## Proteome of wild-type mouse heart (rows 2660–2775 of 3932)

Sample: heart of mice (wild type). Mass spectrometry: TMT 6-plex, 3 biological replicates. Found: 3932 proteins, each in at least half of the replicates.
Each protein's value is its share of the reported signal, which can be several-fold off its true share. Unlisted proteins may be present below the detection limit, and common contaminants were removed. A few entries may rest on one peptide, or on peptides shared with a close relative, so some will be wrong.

| rank | gene | name | abundance (ppm) |
| --- | --- | --- | --- |
| 2660 | Ccdc43 | Coiled-coil domain-containing protein 43 | 25 |
| 2661 | Lamtor2 | Ragulator complex protein LAMTOR2 | 24 |
| 2662 | Bclaf1 | Bcl-2-associated transcription factor 1 | 24 |
| 2663 | Wdr5 | WD repeat-containing protein 5 | 24 |
| 2664 | Snrpf | Small nuclear ribonucleoprotein F | 24 |
| 2665 | Ppic | Peptidyl-prolyl cis-trans isomerase C | 24 |
| 2666 | Dhx30 | ATP-dependent RNA helicase DHX30 | 24 |
| 2667 | Macf1 | Microtubule-actin cross-linking factor 1 | 24 |
| 2668 | Rasip1 | Ras-interacting protein 1 | 24 |
| 2669 | P01670 | Ig kappa chain V-III region PC 6684 | 24 |
| 2670 | Emc2 | ER membrane protein complex subunit 2 | 24 |
| 2671 | Npc1 | NPC intracellular cholesterol transporter 1 | 24 |
| 2672 | Pgrmc2 | Membrane-associated progesterone receptor component 2 | 24 |
| 2673 | Slc20a2 | Sodium-dependent phosphate transporter 2 | 24 |
| 2674 | Sf3b6 | Splicing factor 3B subunit 6 | 24 |
| 2675 | Mrps21 | Small ribosomal subunit protein bS21m | 24 |
| 2676 | Itgav | Integrin alpha-V | 24 |
| 2677 | Smtn | Smoothelin | 24 |
| 2678 | Ifit2 | Interferon-induced protein with tetratricopeptide repeats 2 | 24 |
| 2679 | Pea15 | Astrocytic phosphoprotein PEA-15 | 24 |
| 2680 | Trip12 | E3 ubiquitin-protein ligase TRIP12 | 24 |
| 2681 | Trappc3 | Trafficking protein particle complex subunit 3 | 24 |
| 2682 | Ago2 | Protein argonaute-2 | 24 |
| 2683 | Fnta | Protein farnesyltransferase/geranylgeranyltransferase type-1 subunit alpha | 24 |
| 2684 | Arih2 | E3 ubiquitin-protein ligase ARIH2 | 24 |
| 2685 | Efnb1 | Ephrin-B1 | 24 |
| 2686 | Slc39a7 | Zinc transporter SLC39A7 | 24 |
| 2687 | Nos3 | Nitric oxide synthase 3 | 24 |
| 2688 | Fry | Protein furry homolog | 24 |
| 2689 | Eif2b1 | Translation initiation factor eIF2B subunit alpha | 24 |
| 2690 | Alkbh7 | Alpha-ketoglutarate-dependent dioxygenase alkB homolog 7, mitochondrial | 24 |
| 2691 | Rab3ip | RAB3A interacting protein, isoform CRA_b | 24 |
| 2692 | Hdgfl3 | Hepatoma-derived growth factor-related protein 3 | 24 |
| 2693 | Kmt2a | Histone-lysine N-methyltransferase 2A | 23 |
| 2694 | Prorsd1 | Prolyl-tRNA synthetase associated domain-containing protein 1 | 23 |
| 2695 | Psmb8 | Proteasome subunit beta type-8 | 23 |
| 2696 | Cpn2 | Carboxypeptidase N subunit 2 | 23 |
| 2697 | Cyb5a | Cytochrome b5 | 23 |
| 2698 | Lrg1 | Leucine-rich HEV glycoprotein | 23 |
| 2699 | Gm7298 | Predicted gene 7298 | 23 |
| 2700 | Rap1gap2 | Rap1 GTPase-activating protein 2 | 23 |
| 2701 | Emc8 | ER membrane protein complex subunit 8 | 23 |
| 2702 | Nol3 | Nucleolar protein 3 | 23 |
| 2703 | Luzp2 | Leucine zipper protein 2 | 23 |
| 2704 | Hemk2 | Methyltransferase HEMK2 | 23 |
| 2705 | Magt1 | Magnesium transporter protein 1 | 23 |
| 2706 | Add3 | Gamma-adducin | 23 |
| 2707 | Sco2 | Protein SCO2 homolog, mitochondrial | 23 |
| 2708 | Usp7 | Ubiquitin carboxyl-terminal hydrolase 7 | 23 |
| 2709 | Mrps2 | Small ribosomal subunit protein uS2m | 23 |
| 2710 | Thbd | Thrombomodulin | 23 |
| 2711 | Dcaf7 | DDB1- and CUL4-associated factor 7 | 23 |
| 2712 | Agap3 | Arf-GAP with GTPase, ANK repeat and PH domain-containing protein 3 | 23 |
| 2713 | Nemf | Ribosome quality control complex subunit NEMF | 23 |
| 2714 | Trappc11 | Trafficking protein particle complex subunit 11 | 23 |
| 2715 | Emc10 | ER membrane protein complex subunit 10 | 23 |
| 2716 | Gnpda1 | Glucosamine-6-phosphate deaminase 1 | 23 |
| 2717 | Evi5l | Ecotropic viral integration site 5-like | 23 |
| 2718 | Tomm40l | Mitochondrial import receptor subunit TOM40B | 23 |
| 2719 | Mrpl42 | Large ribosomal subunit protein mL42 | 23 |
| 2720 | Naa50 | N-alpha-acetyltransferase 50 | 23 |
| 2721 | Gng12 | Guanine nucleotide-binding protein subunit gamma | 23 |
| 2722 | Top1 | DNA topoisomerase 1 | 23 |
| 2723 | Nup98 | Nuclear pore complex protein Nup98-Nup96 | 23 |
| 2724 | Rabggta | Geranylgeranyl transferase type-2 subunit alpha | 23 |
| 2725 | Rexo1 | RNA exonuclease 1 homolog | 23 |
| 2726 | Gba1 | Lysosomal acid glucosylceramidase | 23 |
| 2727 | Csnk2b | Casein kinase II subunit beta | 23 |
| 2728 | Dcxr | L-xylulose reductase | 23 |
| 2729 | Nudt5 | ADP-sugar pyrophosphatase | 23 |
| 2730 | Nop56 | Nucleolar protein 56 | 23 |
| 2731 | Pter | N-acetyltaurine hydrolase | 23 |
| 2732 | Cetn2 | Centrin-2 | 23 |
| 2733 | Fam98b | Protein FAM98B | 23 |
| 2734 | Ass1 | Argininosuccinate synthase | 23 |
| 2735 | Tmem141 | Transmembrane protein 141 | 23 |
| 2736 | Psmg1 | Proteasome assembly chaperone 1 | 23 |
| 2737 | Itgb3 | Integrin beta-3 | 22 |
| 2738 | Epb42 | Protein 4.2 | 22 |
| 2739 | Abhd12 | Lysophosphatidylserine lipase ABHD12 | 22 |
| 2740 | Aox1 | Aldehyde oxidase 1 | 22 |
| 2741 | Coro7 | Coronin-7 | 22 |
| 2742 | Nolc1 | Nucleolar and coiled-body phosphoprotein 1 | 22 |
| 2743 | Cdc42ep4 | Cdc42 effector protein 4 | 22 |
| 2744 | Fmo2 | Dimethylaniline monooxygenase [N-oxide-forming] 2 | 22 |
| 2745 | Nars2 | Asparaginyl-tRNA synthetase | 22 |
| 2746 | Efr3a | Protein EFR3 homolog A | 22 |
| 2747 | Q9D937 | Uncharacterized protein C11orf98 homolog | 22 |
| 2748 | Pts | 6-pyruvoyl tetrahydrobiopterin synthase | 22 |
| 2749 | Bnip1 | Vesicle transport protein SEC20 | 22 |
| 2750 | Sltm | SAFB-like transcription modulator | 22 |
| 2751 | Mfap2 | Microfibril-associated glycoprotein 1 | 22 |
| 2752 | Apom | Apolipoprotein M | 22 |
| 2753 | Wdr82 | WD repeat-containing protein 82 | 22 |
| 2754 | Ppm1g | Protein phosphatase 1G | 22 |
| 2755 | Taf15 | TAF15 RNA polymerase II, TATA box binding protein (TBP)-associated factor | 22 |
| 2756 | Ndc1 | Nucleoporin NDC1 | 22 |
| 2757 | Sulf2 | Extracellular sulfatase Sulf-2 | 22 |
| 2758 | Trappc2l | Trafficking protein particle complex subunit 2-like protein | 22 |
| 2759 | Lmod3 | Leiomodin-3 | 22 |
| 2760 | Sf1 | Splicing factor 1 | 22 |
| 2761 | Fnbp1 | Formin-binding protein 1 | 22 |
| 2762 | Chmp5 | Charged multivesicular body protein 5 | 22 |
| 2763 | Stt3a | Dolichyl-diphosphooligosaccharide--protein glycosyltransferase subunit STT3A | 22 |
| 2764 | Hspa2 | Heat shock-related 70 kDa protein 2 | 22 |
| 2765 | Gng11 | Guanine nucleotide-binding protein G(I)/G(S)/G(O) subunit gamma-11 | 22 |
| 2766 | Eif2b2 | Translation initiation factor eIF2B subunit beta | 22 |
| 2767 | Mycbp | c-Myc-binding protein | 22 |
| 2768 | Tamm41 | Phosphatidate cytidylyltransferase, mitochondrial | 22 |
| 2769 | Arf6 | ADP-ribosylation factor 6 | 22 |
| 2770 | Cend1 | Cell cycle exit and neuronal differentiation protein 1 | 22 |
| 2771 | Gatc | Glutamyl-tRNA(Gln) amidotransferase subunit C, mitochondrial | 22 |
| 2772 | Plod1 | Procollagen-lysine,2-oxoglutarate 5-dioxygenase 1 | 22 |
| 2773 | Dnlz | DNL-type zinc finger protein | 22 |
| 2774 | Plrg1 | Pleiotropic regulator 1 | 21 |
| 2775 | Tra2b | Transformer-2 protein homolog beta | 21 |